Homo sapiens SLC35B3 Adenosine 3'-phospho 5'-phosphosulfate transporter 2

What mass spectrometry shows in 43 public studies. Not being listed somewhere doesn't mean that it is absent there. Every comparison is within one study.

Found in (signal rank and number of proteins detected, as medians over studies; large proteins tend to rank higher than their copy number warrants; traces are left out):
* foreskin fibroblasts: rank 2400 of 9000 (1 study)
* mesenchymal stem cells: rank 2800 of 6300 (1 study)
* IMR-90 cells: rank 3100 of 7500 (1 study)
* bile duct: rank 2500 of 4600 (1 study)
* induced hepatocytes: rank 2900 of 5900 (1 study)
* colon goblet cells: rank 3300 of 6800 (1 study)
* iPSC-derived macrophages: rank 3900 of 9100 (1 study)
* jejunal enterocytes: rank 3400 of 6200 (1 study)
* liver: rank 3100 of 5100 (2 studies, 2600 to 3600)
* prostate cancer organoids: rank 3700 of 7100 (1 study)
* iPSC-derived endothelial cells: rank 3600 of 6700 (1 study)
* intestinal organoid monolayers (Homo sapiens with microbial community): rank 3600 of 6300 (1 study)
* lymphoma cell lines: rank 4500 of 9100 (1 study)
* iPSC-derived dopaminergic neurons: rank 4600 of 8800 (1 study)
* MDA-MB-231 cells: rank 4800 of 9400 (1 study)
* HAP1 cells: rank 4400 of 7400 (2 studies, 2900 to 5800)
* articular chondrocytes: rank 4300 of 7200 (1 study)
* cholangiocytes: rank 4500 of 7500 (1 study)
* LM2 cells: rank 4700 of 7400 (1 study)
* proximal tubular epithelial cells: rank 4400 of 6400 (1 study)
* A549 cells: rank 5400 of 9400 (2 studies, 4300 to 6500)
* Huh7 cells: rank 5300 of 9100 (2 studies, 3500 to 7100)
* exocrine pancreas: rank 4600 of 6700 (1 study)
* CD4+ T cells: rank 5000 of 7700 (1 study)
* colon organoids: rank 5000 of 7500 (1 study)
* HEK293 cells: rank 5100 of 7500 (1 study)
* H441 cells: rank 5200 of 7600 (1 study)
* endothelial colony forming cells: rank 5700 of 8300 (1 study)
* LS180 cells: rank 6800 of 11000 (1 study)
* colorectal tumor: rank 7000 of 10000 (1 study)

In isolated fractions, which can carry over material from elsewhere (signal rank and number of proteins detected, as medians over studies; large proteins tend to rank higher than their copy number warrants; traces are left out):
* metastatic melanoma tissue, extracellular vesicles: rank 1600 of 6000 (1 study)

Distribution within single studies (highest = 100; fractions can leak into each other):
* HCC1187 cells 100, HCC70 cells 65, BT-549 cells 59, MCF7 cells 55, down to LCC2 cells 40
* HCC1419 cells 100, CAL-51 cells 76, HCC38 cells 67, BT-20 cells 62, down to T47D cells 43
* foreskin fibroblasts 100, embryoid bodies 16, embryonic stem cells 6
* RPMI-7951 cells 100, G-361 cells 52, SK-MEL-1 cells 33, SK-MEL-3 cells 27, down to A375 cells 17
* CCRF-SB cells 100, COG-LL-402h cells 88, MHH-CALL-4 cells 85, COG-LL-356h cells 85, down to PEER cells 23
* fractions of MDA-MB-231 cells: large extracellular vesicles 100, small extracellular vesicles 62, blebbisomes 54, motile vesicles 44

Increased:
* embryoid body differentiation vs undifferentiated stem cells — embryoid bodies differentiated from human H9 embryonic stem cells vs human H9 embryonic stem cells — 2.8x (n=3)
* induced hepatocytes vs iPSCs, both control — induced hepatocytes differentiated from human iPSCs in culture vs human induced pluripotent stem cells — 5.1x (n=5)
* iPSC-derived endothelial cells (day 21) vs undifferentiated iPSCs — human iPSC-derived endothelial cells vs human induced pluripotent stem cells — 3.1x (n=3)
* day 17 of differentiation vs day 0 — human induced pluripotent stem cells differentiated into keratinocytes in culture — 5x (n=5)
* apical-out suspension culture vs Matrigel culture, both in differentiation medium for 6 days — human jejunal enteroids derived from adult stem cells — 7.3x (n=4)
* sotorasib plus JWJ-01-306 vs sotorasib alone (5 days) — human pancreatic ductal adenocarcinoma cells — 1.6x (n=3)
* 10 µM TBBPA vs DMSO (8 days) — in vitro differentiated human SGBS adipocytes — 1.9x (n=4)
* 10 µM TCBPA vs DMSO (8 days) — in vitro differentiated human SGBS adipocytes — 1.6x (n=4)
* 2% DMSO vs N2B27 medium without DMSO — human naive pluripotent stem cells differentiated in 2D culture toward trophectoderm — 1.6x

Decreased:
* CB039 (24 h) vs DMSO — human HCT-116 colon cancer cells — 1.8x (n=4)
* iPSC 201B7 vs parental dermal fibroblasts — human induced pluripotent stem cells 201B7 vs human dermal fibroblasts HDF1388 in culture — 5.8x (n=3)

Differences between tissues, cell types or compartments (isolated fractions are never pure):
* foreskin fibroblasts vs H9 embryonic stem cells — Homo sapiens — 18x higher (n=3)

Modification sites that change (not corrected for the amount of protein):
* Y382 tyrosine phosphorylation (Q9H1N7): 3-IB-PP1 (15 min) vs DMSO — human TMD8 B-cell lymphoma cells expressing analog-sensitive CSK-T266G — 1.8x higher (n=2)